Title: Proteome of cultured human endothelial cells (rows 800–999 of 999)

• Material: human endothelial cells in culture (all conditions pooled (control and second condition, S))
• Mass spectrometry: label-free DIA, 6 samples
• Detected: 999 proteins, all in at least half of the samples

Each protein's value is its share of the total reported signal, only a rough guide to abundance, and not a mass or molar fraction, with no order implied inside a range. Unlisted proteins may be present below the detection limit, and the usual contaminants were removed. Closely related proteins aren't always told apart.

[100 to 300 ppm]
{"gene name": "A0A0B4J203", "description": "receptor protein-tyrosine kinase"}
{"gene name": "A0A3B3ISG8", "description": "NADH dehydrogenase [ubiquinone] 1 alpha subcomplex subunit 9, mitochondrial"}
{"gene name": "ACOT1", "description": "palmitoyl-CoA hydrolase"}
{"gene name": "ACOT13", "description": "Acyl-coenzyme A thioesterase 13"}
{"gene name": "AGPS", "description": "Alkylglycerone-phosphate synthase"}
{"gene name": "ANP32A", "description": "Acidic leucine-rich nuclear phosphoprotein 32 family member"}
{"gene name": "APEH", "description": "Acylamino-acid-releasing enzyme"}
{"gene name": "BAG2", "description": "BAG family molecular chaperone regulator 2"}
{"gene name": "BAX", "description": "Apoptosis regulator BAX"}
{"gene name": "CARM1", "description": "Histone-arginine methyltransferase CARM1"}
{"gene name": "CAST", "description": "Calpastatin"}
{"gene name": "CBX3", "description": "Chromobox 3"}
{"gene name": "CDH5", "description": "Cadherin-5"}
{"gene name": "CPD", "description": "Carboxypeptidase D"}
{"gene name": "CPSF7", "description": "Cleavage and polyadenylation specificity factor subunit 7"}
{"gene name": "CPT1A", "description": "Carnitine O-palmitoyltransferase 1, liver isoform"}
{"gene name": "CRIP2", "description": "Cysteine-rich protein 2"}
{"gene name": "CYFIP1", "description": "Cytoplasmic FMR1-interacting protein 1"}
{"gene name": "DCTN1", "description": "Dynactin subunit 1"}
{"gene name": "DDX42", "description": "ATP-dependent RNA helicase DDX42"}
{"gene name": "DDX46", "description": "Probable ATP-dependent RNA helicase DDX46"}
{"gene name": "EIF3B", "description": "Eukaryotic translation initiation factor 3 subunit B"}
{"gene name": "EIF3C", "description": "Eukaryotic translation initiation factor 3 subunit C"}
{"gene name": "EIF3D", "description": "Eukaryotic translation initiation factor 3 subunit D"}
{"gene name": "EIF3E", "description": "Eukaryotic translation initiation factor 3 subunit E"}
{"gene name": "EIF3J", "description": "Eukaryotic translation initiation factor 3 subunit J"}
{"gene name": "EIF4G1", "description": "Eukaryotic translation initiation factor 4 gamma 1"}
{"gene name": "EIF4G2", "description": "Eukaryotic translation initiation factor 4 gamma 2"}
{"gene name": "EXOSC9", "description": "Exosome complex component RRP45"}
{"gene name": "FKBP10", "description": "peptidylprolyl isomerase"}
{"gene name": "FKBP4", "description": "Rotamase"}
{"gene name": "FLOT1", "description": "Flotillin-1"}
{"gene name": "GCLM", "description": "Glutamate--cysteine ligase regulatory subunit"}
{"gene name": "GOLGA2", "description": "Golgin subfamily A member 2"}
{"gene name": "GSR", "description": "Glutathione reductase, mitochondrial"}
{"gene name": "HADH", "description": "Hydroxyacyl-coenzyme A dehydrogenase, mitochondrial"}
{"gene name": "HM13", "description": "Signal peptide peptidase"}
{"gene name": "HMGB2", "description": "High mobility group protein B2"}
{"gene name": "HSD17B4", "description": "Peroxisomal multifunctional enzyme type 2"}
{"gene name": "HSPB6", "description": "Heat shock protein family B (small) member 6"}
{"gene name": "IFI16", "description": "Gamma-interferon-inducible protein 16"}
{"gene name": "JPT1", "description": "Jupiter microtubule associated homolog 1"}
{"gene name": "MCM7", "description": "DNA replication licensing factor MCM7"}
{"gene name": "MPST", "description": "3-mercaptopyruvate sulfurtransferase"}
{"gene name": "MRPS23", "description": "Small ribosomal subunit protein mS23"}
{"gene name": "NIBAN2", "description": "Protein Niban 2"}
{"gene name": "NSDHL", "description": "NAD(P) dependent steroid dehydrogenase-like"}
{"gene name": "NT5E", "description": "5'-nucleotidase"}
{"gene name": "P3H1", "description": "Prolyl 3-hydroxylase 1"}
{"gene name": "PAFAH1B1", "description": "Platelet-activating factor acetylhydrolase IB subunit alpha"}
{"gene name": "PFAS", "description": "Phosphoribosylformylglycinamidine synthase"}
{"gene name": "PKN1", "description": "Serine/threonine-protein kinase N1"}
{"gene name": "PLRG1", "description": "Pleiotropic regulator 1"}
{"gene name": "PPP1CB", "description": "Serine/threonine-protein phosphatase"}
{"gene name": "PRDX2", "description": "Peroxiredoxin-2"}
{"gene name": "PRMT1", "description": "Protein arginine N-methyltransferase 1"}
{"gene name": "PSMD3", "description": "26S proteasome non-ATPase regulatory subunit 3"}
{"gene name": "PUF60", "description": "Poly(U)-binding-splicing factor PUF60"}
{"gene name": "QPCTL", "description": "Glutaminyl-peptide cyclotransferase-like protein"}
{"gene name": "RAD50", "description": "DNA repair protein RAD50"}
{"gene name": "RBM39", "description": "RNA-binding protein 39"}
{"gene name": "RHOA", "description": "Ras homolog family member A"}
{"gene name": "RHOT2", "description": "Mitochondrial Rho GTPase"}
{"gene name": "RIPOR1", "description": "Rho family-interacting cell polarization regulator 1"}
{"gene name": "SEC23A", "description": "Protein transport protein Sec23A"}
{"gene name": "SH3GLB1", "description": "Endophilin-B1"}
{"gene name": "SLC1A5", "description": "Neutral amino acid transporter B(0)"}
{"gene name": "SMARCA4", "description": "SWI/SNF-related matrix-associated actin-dependent regulator of chromatin subfamily A member 4"}
{"gene name": "SNAP23", "description": "Synaptosomal-associated protein 23"}
{"gene name": "SRPRB", "description": "Signal recognition particle receptor subunit beta"}
{"gene name": "STING1", "description": "Stimulator of interferon genes protein"}
{"gene name": "SWAP70", "description": "Switch-associated protein 70"}
{"gene name": "TBCA", "description": "Tubulin-specific chaperone A"}
{"gene name": "TECR", "description": "Very-long-chain enoyl-CoA reductase"}
{"gene name": "TFAM", "description": "Transcription factor A, mitochondrial"}
{"gene name": "THRAP3", "description": "Thyroid hormone receptor associated protein 3"}
{"gene name": "TPD52L2", "description": "Tumor protein D54"}
{"gene name": "UBTF", "description": "Nucleolar transcription factor 1"}
{"gene name": "UGDH", "description": "UDP-glucose 6-dehydrogenase"}
{"gene name": "USP14", "description": "Ubiquitin carboxyl-terminal hydrolase 14"}
{"gene name": "WARS1", "description": "Tryptophan--tRNA ligase, cytoplasmic"}
{"gene name": "WRNIP1", "description": "ATPase WRNIP1"}
{"gene name": "ZC3HAV1", "description": "Zinc finger CCCH-type antiviral protein 1"}

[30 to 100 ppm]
{"gene name": "ABCC1", "protein": "Multidrug resistance-associated protein 1"}
{"gene name": "ABHD11", "protein": "sn-1-specific diacylglycerol lipase ABHD11"}
{"gene name": "ACAA1", "protein": "Acetyl-CoA acyltransferase 1"}
{"gene name": "ACADM", "protein": "Medium-chain specific acyl-CoA dehydrogenase, mitochondrial"}
{"gene name": "ACAT2", "protein": "Acetyl-CoA acetyltransferase, cytosolic"}
{"gene name": "ACTL6A", "protein": "Actin-like protein 6A"}
{"gene name": "AKR7A2", "protein": "Aldo-keto reductase family 7 member A2"}
{"gene name": "ARPC3", "protein": "Actin related protein 2/3 complex subunit 3"}
{"gene name": "ARRB1", "protein": "Beta-arrestin-1"}
{"gene name": "BAG3", "protein": "BAG cochaperone 3"}
{"gene name": "BYSL", "protein": "Bystin like"}
{"gene name": "CARS1", "protein": "Cysteine--tRNA ligase, cytoplasmic"}
{"gene name": "CCDC47", "protein": "PAT complex subunit CCDC47"}
{"gene name": "CD99", "protein": "CD99 antigen"}
{"gene name": "CHMP6", "protein": "Charged multivesicular body protein 6"}
{"gene name": "CLPP", "protein": "ATP-dependent Clp protease proteolytic subunit"}
{"gene name": "CLU", "protein": "Clusterin"}
{"gene name": "CNN3", "protein": "Calponin-3"}
{"gene name": "CSDE1", "protein": "Cold shock domain-containing protein E1"}
{"gene name": "CTBP1", "protein": "C-terminal-binding protein 1"}
{"gene name": "CUL4B", "protein": "Cullin-4B"}
{"gene name": "CUTA", "protein": "Protein CutA"}
{"gene name": "DBNL", "protein": "Drebrin-like protein"}
{"gene name": "DOCK6", "protein": "Dedicator of cytokinesis 6"}
{"gene name": "DPM1", "protein": "Dolichol-phosphate mannosyltransferase subunit 1"}
{"gene name": "DYNC1I2", "protein": "Cytoplasmic dynein 1 intermediate chain 2"}
{"gene name": "EIF1AY", "protein": "Eukaryotic translation initiation factor 4C"}
{"gene name": "EIF4H", "protein": "Eukaryotic translation initiation factor 4H"}
{"gene name": "EIF5B", "protein": ""}
{"gene name": "FAM114A1", "protein": "Protein NOXP20"}
{"gene name": "FBLIM1", "protein": "Filamin-binding LIM protein 1"}
{"gene name": "FLOT2", "protein": "Flotillin"}
{"gene name": "FMNL3", "protein": "Formin-like protein 3"}
{"gene name": "GFPT1", "protein": "Glutamine--fructose-6-phosphate aminotransferase [isomerizing] 1"}
{"gene name": "GGT5", "protein": "Glutathione hydrolase 5 proenzyme"}
{"gene name": "GLOD4", "protein": "Glyoxalase domain-containing protein 4"}
{"gene name": "H3BNX3", "protein": "Sulfide:quinone oxidoreductase, mitochondrial"}
{"gene name": "HLA-B", "protein": "HLA class I histocompatibility antigen, B alpha chain"}
{"gene name": "HPSE", "protein": "Heparanase"}
{"gene name": "HSPA12B", "protein": "Heat shock protein family A (Hsp70) member 12B"}
{"gene name": "INTS13", "protein": "Integrator complex subunit 13"}
{"gene name": "ITGAV", "protein": "Integrin alpha-V"}
{"gene name": "KIF5C", "protein": "Kinesin heavy chain isoform 5C"}
{"gene name": "LARP1", "protein": "La-related protein 1"}
{"gene name": "LONP1", "protein": "Lon protease homolog, mitochondrial"}
{"gene name": "LSM4", "protein": "U6 snRNA-associated Sm-like protein LSm4"}
{"gene name": "MCM2", "protein": "DNA replication licensing factor MCM2"}
{"gene name": "MCM5", "protein": "DNA replication licensing factor MCM5"}
{"gene name": "MMRN1", "protein": "Multimerin-1"}
{"gene name": "MRE11", "protein": "Double-strand break repair protein MRE11"}
{"gene name": "MRPL48", "protein": "Large ribosomal subunit protein mL48"}
{"gene name": "MRPS7", "protein": "Small ribosomal subunit protein uS7m"}
{"gene name": "MVD", "protein": "Diphosphomevalonate decarboxylase"}
{"gene name": "NCKAP1", "protein": "Nck-associated protein 1"}
{"gene name": "NDRG1", "protein": "Protein NDRG1"}
{"gene name": "NOL6", "protein": "Nucleolar protein 6"}
{"gene name": "NOMO2", "protein": "BOS complex subunit NOMO2"}
{"gene name": "NOP14", "protein": "Nucleolar protein 14"}
{"gene name": "NUCB1", "protein": "Nucleobindin-1"}
{"gene name": "NUP93", "protein": "Nuclear pore complex protein Nup93"}
{"gene name": "NUP98", "protein": "Nuclear pore complex protein Nup98-Nup96"}
{"gene name": "P4HA2", "protein": "Prolyl 4-hydroxylase subunit alpha-2"}
{"gene name": "PCYT1B", "protein": "Choline-phosphate cytidylyltransferase B"}
{"gene name": "PEA15", "protein": "Astrocytic phosphoprotein PEA-15"}
{"gene name": "PITPNB", "protein": "Phosphatidylinositol transfer protein beta isoform"}
{"gene name": "PLD3", "protein": "5'-3' exonuclease PLD3"}
{"gene name": "PNPLA6", "protein": "Patatin-like phospholipase domain-containing protein 6"}
{"gene name": "POLR2B", "protein": "DNA-directed RNA polymerase subunit beta"}
{"gene name": "PPFIBP1", "protein": "Liprin-beta-1"}
{"gene name": "PRPF31", "protein": "U4/U6 small nuclear ribonucleoprotein Prp31"}
{"gene name": "PSAT1", "protein": "Phosphoserine aminotransferase"}
{"gene name": "PSMB5", "protein": "Proteasome subunit beta type-5"}
{"gene name": "PSMD7", "protein": "26S proteasome non-ATPase regulatory subunit 7"}
{"gene name": "PSME3", "protein": "Proteasome activator complex subunit 3"}
{"gene name": "PXN", "protein": "Paxillin"}
{"gene name": "PYCR1", "protein": "Pyrroline-5-carboxylate reductase 1, mitochondrial"}
{"gene name": "RAC2", "protein": "Rac family small GTPase 2"}
{"gene name": "RASAL3", "protein": "RAS protein activator like-3"}
{"gene name": "RDH11", "protein": "Retinol dehydrogenase 11"}
{"gene name": "SBDS", "protein": "Ribosome maturation protein SBDS"}
{"gene name": "SDHA", "protein": "Succinate dehydrogenase [ubiquinone] flavoprotein subunit, mitochondrial"}
{"gene name": "SEC23IP", "protein": "SEC23-interacting protein"}
{"gene name": "SEPTIN10", "protein": "Septin-10"}
{"gene name": "SEPTIN7", "protein": "Septin-7"}
{"gene name": "SF3B1", "protein": "Splicing factor 3b subunit 1"}
{"gene name": "SLC16A1", "protein": "Monocarboxylate transporter 1"}
{"gene name": "SMARCA1", "protein": "SWI/SNF-related matrix-associated actin-dependent regulator of chromatin subfamily A member 1"}
{"gene name": "SMARCE1", "protein": "SWI/SNF-related matrix-associated actin-dependent regulator of chromatin subfamily E member 1"}
{"gene name": "SNRNP40", "protein": "U5 small nuclear ribonucleoprotein 40 kDa protein"}
{"gene name": "SNW1", "protein": "SNW domain-containing protein 1"}
{"gene name": "SNX1", "protein": "Sorting nexin-1"}
{"gene name": "SNX6", "protein": "Sorting nexin-6"}
{"gene name": "SON", "protein": "Protein SON"}
{"gene name": "SPTBN1", "protein": "Spectrin beta chain, non-erythrocytic 1"}
{"gene name": "SRI", "protein": "Sorcin"}
{"gene name": "SRPRA", "protein": "Signal recognition particle receptor subunit alpha"}
{"gene name": "SRRM2", "protein": "Serine/arginine repetitive matrix protein 2"}
{"gene name": "SSB", "protein": "Small RNA binding exonuclease protection factor La"}
{"gene name": "STX7", "protein": "Syntaxin-7"}
{"gene name": "STXBP1", "protein": "Syntaxin-binding protein 1"}
{"gene name": "TARDBP", "protein": "TAR DNA-binding protein 43"}
{"gene name": "TMED2", "protein": "Transmembrane p24 trafficking protein 2"}
{"gene name": "TMX2", "protein": "Thioredoxin-related transmembrane protein 2"}
{"gene name": "TNKS1BP1", "protein": "182 kDa tankyrase-1-binding protein"}
{"gene name": "TOP2B", "protein": "DNA topoisomerase 2-beta"}
{"gene name": "TRA2B", "protein": "Transformer-2 protein homolog beta"}
{"gene name": "TRIP10", "protein": "Cdc42-interacting protein 4"}
{"gene name": "UACA", "protein": "Uveal autoantigen with coiled-coil domains and ankyrin repeats"}
{"gene name": "UCHL3", "protein": "ubiquitinyl hydrolase 1"}
{"gene name": "UNC13D", "protein": "Protein unc-13 homolog D"}
{"gene name": "VAMP2", "protein": "Vesicle associated membrane protein 2"}
{"gene name": "VASP", "protein": "Vasodilator stimulated phosphoprotein"}
{"gene name": "VWF", "protein": "von Willebrand factor"}
{"gene name": "XPNPEP1", "protein": "Xaa-Pro aminopeptidase 1"}
{"gene name": "YWHAH", "protein": "Tyrosine 3-monooxygenase/tryptophan 5-monooxygenase activation protein eta"}

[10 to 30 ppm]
{"gene name": "EMC1", "protein": "ER membrane protein complex subunit 1"}
{"gene name": "TM9SF1", "protein": "Transmembrane 9 superfamily member 1"}